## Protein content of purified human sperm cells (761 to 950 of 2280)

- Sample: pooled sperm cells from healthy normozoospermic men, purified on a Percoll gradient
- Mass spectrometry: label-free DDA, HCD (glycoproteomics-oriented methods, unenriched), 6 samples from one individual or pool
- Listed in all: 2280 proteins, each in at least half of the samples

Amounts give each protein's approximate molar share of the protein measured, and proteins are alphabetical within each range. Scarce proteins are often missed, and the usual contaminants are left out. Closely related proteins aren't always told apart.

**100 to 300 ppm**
{"Gene name": "ACTR1A", "Name": "Alpha-centractin"}
{"Gene name": "AK7", "Name": "Adenylate kinase 7"}
{"Gene name": "ARF4", "Name": "ADP-ribosylation factor 4"}
{"Gene name": "CFAP58", "Name": "Cilia- and flagella-associated protein 58"}
{"Gene name": "CIMIP2C", "Name": "Ciliary microtubule inner protein 2C"}
{"Gene name": "COX20", "Name": "Cytochrome c oxidase assembly protein COX20, mitochondrial"}
{"Gene name": "EEF1E1", "Name": "Eukaryotic translation elongation factor 1 epsilon-1"}
{"Gene name": "EIF6", "Name": "Eukaryotic translation initiation factor 6"}
{"Gene name": "FAM170A", "Name": "Protein FAM170A"}
{"Gene name": "GANAB", "Name": "Neutral alpha-glucosidase AB"}
{"Gene name": "GLRX3", "Name": "Glutaredoxin-3"}
{"Gene name": "HTRA2", "Name": "Serine protease HTRA2, mitochondrial"}
{"Gene name": "IQGAP2", "Name": "Ras GTPase-activating-like protein IQGAP2"}
{"Gene name": "KGD4", "Name": "Alpha-ketoglutarate dehydrogenase component 4"}
{"Gene name": "KPNA3", "Name": "Importin subunit alpha-4"}
{"Gene name": "LAMP1", "Name": "Lysosome-associated membrane glycoprotein 1"}
{"Gene name": "MNS1", "Name": "Meiosis-specific nuclear structural protein 1"}
{"Gene name": "NDRG3", "Name": "Protein NDRG3"}
{"Gene name": "NDUFA8", "Name": "NADH dehydrogenase [ubiquinone] 1 alpha subcomplex subunit 8"}
{"Gene name": "NDUFS5", "Name": "NADH dehydrogenase [ubiquinone] iron-sulfur protein 5"}
{"Gene name": "OTUB2", "Name": "Ubiquitin thioesterase OTUB2"}
{"Gene name": "PITPNA", "Name": "Phosphatidylinositol transfer protein alpha isoform"}
{"Gene name": "PSMD12", "Name": "26S proteasome non-ATPase regulatory subunit 12"}
{"Gene name": "RIBC2", "Name": "RIB43A-like with coiled-coils protein 2"}
{"Gene name": "RPL13", "Name": "Large ribosomal subunit protein eL13"}
{"Gene name": "RPL35", "Name": "Large ribosomal subunit protein uL29"}
{"Gene name": "SPMIP4", "Name": "Sperm-associated microtubule inner protein 4"}
{"Gene name": "STX12", "Name": "Syntaxin-12"}
{"Gene name": "TP53TG5", "Name": "TP53-target gene 5 protein"}
{"Gene name": "TRIML1", "Name": "Probable E3 ubiquitin-protein ligase TRIML1"}
{"Gene name": "TSNAX", "Name": "Translin-associated protein X"}
{"Gene name": "TSSK6", "Name": "Testis-specific serine/threonine-protein kinase 6"}
{"Gene name": "WDR77", "Name": "Methylosome protein WDR77"}
{"Gene name": "YWHAQ", "Name": "14-3-3 protein theta"}

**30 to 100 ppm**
{"Symbol": "AAAS", "Protein name": "Aladin"}
{"Symbol": "ACSL6", "Protein name": "Long-chain-fatty-acid--CoA ligase 6"}
{"Symbol": "ADAM32", "Protein name": "Disintegrin and metalloproteinase domain-containing protein 32"}
{"Symbol": "ARRDC5", "Protein name": "Arrestin domain-containing protein 5"}
{"Symbol": "ATP1A3", "Protein name": "Na(+)/K(+)-exchanging ATPase"}
{"Symbol": "BAT3", "Protein name": ""}
{"Symbol": "BOLA2", "Protein name": "BolA-like protein 2"}
{"Symbol": "C19orf18", "Protein name": "Uncharacterized protein C19orf18"}
{"Symbol": "CAPZA1", "Protein name": "F-actin-capping protein subunit alpha-1"}
{"Symbol": "CAST", "Protein name": "Calpastatin"}
{"Symbol": "CCDC183", "Protein name": "Coiled-coil domain-containing protein 183"}
{"Symbol": "CCDC40", "Protein name": "Coiled-coil domain-containing protein 40"}
{"Symbol": "CCDC42", "Protein name": "Coiled-coil domain-containing protein 42"}
{"Symbol": "CDC34", "Protein name": "Ubiquitin-conjugating enzyme E2 R1"}
{"Symbol": "CDC37", "Protein name": "Hsp90 co-chaperone Cdc37"}
{"Symbol": "CETN1", "Protein name": "Centrin-1"}
{"Symbol": "CFAP144P1", "Protein name": "Protein CFAP144P1"}
{"Symbol": "CFAP263", "Protein name": "Cilia- and flagella-associated protein 263"}
{"Symbol": "CFAP299", "Protein name": "Cilia- and flagella-associated protein 299"}
{"Symbol": "CFAP410", "Protein name": "Cilia- and flagella-associated protein 410"}
{"Symbol": "CIMIP4", "Protein name": "Ciliary microtubule inner protein 4"}
{"Symbol": "CLEC16A", "Protein name": "Protein CLEC16A"}
{"Symbol": "CLIC1", "Protein name": "Chloride intracellular channel protein 1"}
{"Symbol": "CMAS", "Protein name": "N-acylneuraminate cytidylyltransferase"}
{"Symbol": "CMPK1", "Protein name": "UMP-CMP kinase"}
{"Symbol": "CNDP2", "Protein name": "Cytosolic non-specific dipeptidase"}
{"Symbol": "CPD", "Protein name": "Carboxypeptidase D"}
{"Symbol": "CSNK2A2", "Protein name": "Casein kinase II subunit alpha"}
{"Symbol": "CYB5D1", "Protein name": "Cytochrome b5 domain-containing protein 1"}
{"Symbol": "DCTN1", "Protein name": "Dynactin subunit 1"}
{"Symbol": "DCUN1D1", "Protein name": "DCN1-like protein"}
{"Symbol": "DDI1", "Protein name": "Protein DDI1 homolog 1"}
{"Symbol": "DHRS11", "Protein name": "Dehydrogenase/reductase SDR family member 11"}
{"Symbol": "DMAC2L", "Protein name": "ATP synthase subunit s, mitochondrial"}
{"Symbol": "DNAH7", "Protein name": "Dynein axonemal heavy chain 7"}
{"Symbol": "DNAI7", "Protein name": "Dynein axonemal intermediate chain 7"}
{"Symbol": "DNAJB11", "Protein name": "DnaJ homolog subfamily B member 11"}
{"Symbol": "DNAJC11", "Protein name": "DnaJ homolog subfamily C member 11"}
{"Symbol": "DNAJC3", "Protein name": "DnaJ homolog subfamily C member 3"}
{"Symbol": "DPY30", "Protein name": "Protein dpy-30 homolog"}
{"Symbol": "DSTN", "Protein name": "Destrin"}
{"Symbol": "EFCAB14", "Protein name": "EF-hand calcium binding domain 14"}
{"Symbol": "EFHB", "Protein name": "EF-hand domain-containing family member B"}
{"Symbol": "EIF3F", "Protein name": "Eukaryotic translation initiation factor 3 subunit F"}
{"Symbol": "EIF3L", "Protein name": "Eukaryotic translation initiation factor 3 subunit L"}
{"Symbol": "EIF5A", "Protein name": "Eukaryotic translation initiation factor 5A"}
{"Symbol": "EMD", "Protein name": "Emerin"}
{"Symbol": "ENO2", "Protein name": "Gamma-enolase"}
{"Symbol": "EPRS1", "Protein name": "Bifunctional glutamate/proline--tRNA ligase"}
{"Symbol": "ERLIN1", "Protein name": "Erlin-1"}
{"Symbol": "ETF1", "Protein name": "Eukaryotic peptide chain release factor subunit 1"}
{"Symbol": "FAM118B", "Protein name": "Protein FAM118B"}
{"Symbol": "FTH1", "Protein name": "Ferritin heavy chain"}
{"Symbol": "FUCA1", "Protein name": "Tissue alpha-L-fucosidase"}
{"Symbol": "GABARAPL1", "Protein name": "GABA type A receptor associated protein like 1"}
{"Symbol": "GARIN5B", "Protein name": "Golgi-associated RAB2 interactor protein 5B"}
{"Symbol": "GK3", "Protein name": "Glycerol kinase 3"}
{"Symbol": "GLRX5", "Protein name": "Glutaredoxin-related protein 5, mitochondrial"}
{"Symbol": "GPX1", "Protein name": "Glutathione peroxidase 1"}
{"Symbol": "GRHPR", "Protein name": "Glyoxylate reductase/hydroxypyruvate reductase"}
{"Symbol": "HEXA", "Protein name": "Beta-hexosaminidase subunit alpha"}
{"Symbol": "HIKESHI", "Protein name": "Protein Hikeshi"}
{"Symbol": "HINT3", "Protein name": "Adenosine 5'-monophosphoramidase HINT3"}
{"Symbol": "HTATIP2", "Protein name": "Protein HTATIP2"}
{"Symbol": "IQCD", "Protein name": "Dynein regulatory complex protein 10"}
{"Symbol": "IQCG", "Protein name": "Dynein regulatory complex protein 9"}
{"Symbol": "ISCU", "Protein name": "Iron-sulfur cluster assembly enzyme ISCU"}
{"Symbol": "IVD", "Protein name": "Isovaleryl-CoA dehydrogenase, mitochondrial"}
{"Symbol": "IZUMO1", "Protein name": "Izumo sperm-egg fusion protein 1"}
{"Symbol": "KLK3", "Protein name": "Prostate-specific antigen"}
{"Symbol": "LANCL1", "Protein name": "Glutathione S-transferase LANCL1"}
{"Symbol": "LETM1", "Protein name": "Mitochondrial proton/calcium exchanger protein"}
{"Symbol": "LIPT2", "Protein name": "Octanoyl-[acyl-carrier-protein]:protein N-octanoyltransferase LIPT2, mitochondrial"}
{"Symbol": "LRRC37A3", "Protein name": "Leucine-rich repeat-containing protein 37A3"}
{"Symbol": "LSM2", "Protein name": "U6 snRNA-associated Sm-like protein LSm2"}
{"Symbol": "LYRM4", "Protein name": "LYR motif-containing protein 4"}
{"Symbol": "MORN5", "Protein name": "MORN repeat-containing protein 5"}
{"Symbol": "MROH7", "Protein name": "Maestro heat-like repeat-containing protein family member 7"}
{"Symbol": "MTPN", "Protein name": "Myotrophin"}
{"Symbol": "NACA", "Protein name": "Nascent polypeptide associated complex subunit alpha"}
{"Symbol": "NDUFA2", "Protein name": "NADH dehydrogenase [ubiquinone] 1 alpha subcomplex subunit 2"}
{"Symbol": "NDUFA6", "Protein name": "NADH dehydrogenase [ubiquinone] 1 alpha subcomplex subunit 6"}
{"Symbol": "NDUFAF2", "Protein name": "NADH dehydrogenase [ubiquinone] 1 alpha subcomplex assembly factor 2"}
{"Symbol": "OPLAH", "Protein name": "5-oxoprolinase"}
{"Symbol": "PA2G4", "Protein name": "Proliferation-associated protein 2G4"}
{"Symbol": "PAFAH1B3", "Protein name": "Platelet-activating factor acetylhydrolase IB subunit alpha1"}
{"Symbol": "PFKM", "Protein name": "ATP-dependent 6-phosphofructokinase"}
{"Symbol": "PHGDH", "Protein name": "D-3-phosphoglycerate dehydrogenase"}
{"Symbol": "PIERCE1", "Protein name": "Piercer of microtubule wall 1 protein"}
{"Symbol": "PITRM1", "Protein name": "Pitrilysin metalloproteinase 1"}
{"Symbol": "POC1B", "Protein name": "POC1 centriolar protein homolog B"}
{"Symbol": "PPM1A", "Protein name": "Protein phosphatase 1A"}
{"Symbol": "PPP3R2", "Protein name": "Calcineurin subunit B type 2"}
{"Symbol": "PRKACG", "Protein name": "cAMP-dependent protein kinase catalytic subunit gamma"}
{"Symbol": "PSMD7", "Protein name": "26S proteasome non-ATPase regulatory subunit 7"}
{"Symbol": "PSME3", "Protein name": "Proteasome activator complex subunit 3"}
{"Symbol": "PSMF1", "Protein name": "Proteasome inhibitor PI31 subunit"}
{"Symbol": "PSMG2", "Protein name": "Proteasome assembly chaperone 2"}
{"Symbol": "PTN", "Protein name": "Pleiotrophin"}
{"Symbol": "RAB18", "Protein name": "Ras-related protein Rab-18"}
{"Symbol": "RAB4A", "Protein name": "Ras-related protein Rab-4A"}
{"Symbol": "RAB4B", "Protein name": "Ras-related protein Rab-4B"}
{"Symbol": "RAB7A", "Protein name": "Ras-related protein Rab-7a"}
{"Symbol": "RANBP1", "Protein name": "Ran-specific GTPase-activating protein"}
{"Symbol": "RANGRF", "Protein name": "Ran guanine nucleotide release factor"}
{"Symbol": "RHOC", "Protein name": "Ras homolog family member C"}
{"Symbol": "RIBC1", "Protein name": "RIB43A-like with coiled-coils protein 1"}
{"Symbol": "RPL10A", "Protein name": "Large ribosomal subunit protein uL1"}
{"Symbol": "RPL11", "Protein name": "Large ribosomal subunit protein uL5"}
{"Symbol": "RPL19", "Protein name": "Ribosomal protein L19"}
{"Symbol": "RPL4", "Protein name": "Large ribosomal subunit protein uL4"}
{"Symbol": "RPL6", "Protein name": "Large ribosomal subunit protein eL6"}
{"Symbol": "RPS11", "Protein name": "Small ribosomal subunit protein uS17"}
{"Symbol": "RPS13", "Protein name": "Small ribosomal subunit protein uS15"}
{"Symbol": "RPS16", "Protein name": "Small ribosomal subunit protein uS9"}
{"Symbol": "RPS19", "Protein name": "Small ribosomal subunit protein eS19"}
{"Symbol": "RPS2", "Protein name": "Small ribosomal subunit protein uS5"}
{"Symbol": "RPS20", "Protein name": "Small ribosomal subunit protein uS10"}
{"Symbol": "RPS21", "Protein name": "Small ribosomal subunit protein eS21"}
{"Symbol": "RPS3", "Protein name": "Small ribosomal subunit protein uS3"}
{"Symbol": "RPS3A", "Protein name": "Small ribosomal subunit protein eS1"}
{"Symbol": "RPS5", "Protein name": "Small ribosomal subunit protein uS7"}
{"Symbol": "RPS6", "Protein name": "Small ribosomal subunit protein eS6"}
{"Symbol": "RPS9", "Protein name": "Small ribosomal subunit protein uS4"}
{"Symbol": "S100A11", "Protein name": "Protein S100-A11"}
{"Symbol": "SAXO3", "Protein name": "Stabilizer of axonemal microtubules 3"}
{"Symbol": "SCAMP4", "Protein name": "Secretory carrier-associated membrane protein 4"}
{"Symbol": "SEPTIN4", "Protein name": "Septin-4"}
{"Symbol": "SHMT1", "Protein name": "Serine hydroxymethyltransferase, cytosolic"}
{"Symbol": "SKP1", "Protein name": "S-phase kinase-associated protein 1"}
{"Symbol": "SLC25A1", "Protein name": "Tricarboxylate transport protein, mitochondrial"}
{"Symbol": "SLC35A4", "Protein name": "SLC35A4 upstream open reading frame protein"}
{"Symbol": "SLC44A5", "Protein name": "Choline transporter-like protein 5"}
{"Symbol": "SMCP", "Protein name": "Sperm mitochondrial-associated cysteine-rich protein"}
{"Symbol": "SPATA31C2", "Protein name": "Spermatogenesis-associated protein 31C2"}
{"Symbol": "SPATA31D1", "Protein name": "Spermatogenesis-associated protein 31D1"}
{"Symbol": "SPCS2", "Protein name": ""}
{"Symbol": "SPMIP2", "Protein name": "Protein SPMIP2"}
{"Symbol": "TBL2", "Protein name": "Transducin beta-like protein 2"}
{"Symbol": "TEX55", "Protein name": "Testis expressed 55"}
{"Symbol": "TIMM50", "Protein name": "Mitochondrial import inner membrane translocase subunit TIM50"}
{"Symbol": "TMED4", "Protein name": "Transmembrane emp24 domain-containing protein 4"}
{"Symbol": "TMEM191B", "Protein name": "Transmembrane protein 191B"}
{"Symbol": "TMEM209", "Protein name": "Transmembrane protein 209"}
{"Symbol": "TOMM22", "Protein name": "Mitochondrial import receptor subunit TOM22 homolog"}
{"Symbol": "TRAPPC3", "Protein name": "Trafficking protein particle complex subunit 3"}
{"Symbol": "TRIM42", "Protein name": "Tripartite motif-containing protein 42"}
{"Symbol": "TSSK1B", "Protein name": "Testis-specific serine/threonine-protein kinase 1"}
{"Symbol": "TUBB2B", "Protein name": "Tubulin beta-2B chain"}
{"Symbol": "TUBB8", "Protein name": "Tubulin beta-8 chain"}
{"Symbol": "UBA6", "Protein name": "Ubiquitin-like modifier-activating enzyme 6"}
{"Symbol": "UFD1", "Protein name": "Ubiquitin recognition factor in ER-associated degradation protein 1"}
{"Symbol": "USP7", "Protein name": "Ubiquitin carboxyl-terminal hydrolase 7"}
{"Symbol": "VKORC1L1", "Protein name": "vitamin-K-epoxide reductase (warfarin-sensitive)"}
{"Symbol": "VRK3", "Protein name": "Serine/threonine-protein kinase VRK3"}
{"Symbol": "WBP2NL", "Protein name": "WBP2 N-terminal like"}